# Metabolites identified in mouse brown adipose tissue by reversed-phase LC-MS/MS

Brown adipose tissue was taken from adult male C57BL/6N mice, some fed a diet in which nearly all lysine carried six carbon-13 atoms and some kept unlabelled as controls. Animals were perfused with cold saline before organs were collected and snap-frozen, and polar metabolites were extracted in acetonitrile, methanol and water. Compounds were named by matching fragment spectra to reference libraries, so the list is short and covers only well-ionising, confidently matched molecules.

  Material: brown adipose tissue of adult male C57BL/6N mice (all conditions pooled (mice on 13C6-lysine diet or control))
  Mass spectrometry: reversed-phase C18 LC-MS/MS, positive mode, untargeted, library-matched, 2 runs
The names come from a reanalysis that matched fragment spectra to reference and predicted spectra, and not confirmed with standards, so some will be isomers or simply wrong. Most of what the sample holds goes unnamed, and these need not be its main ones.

compound,runs found in
CAR 2:0,1/2
Choline,1/2
Creatine,1/2
Glutamine,1/2
Nicotinamide,1/2
Phenylalanine,1/2
Spermidine,1/2

The named compounds are common polar metabolites: amino acids, the creatine energy buffer, choline, nicotinamide, the polyamine spermidine and acetylcarnitine (CAR 2:0), which carries acetyl groups out of mitochondria. Each was matched in only one run, so absence from this list says little about absence from the tissue.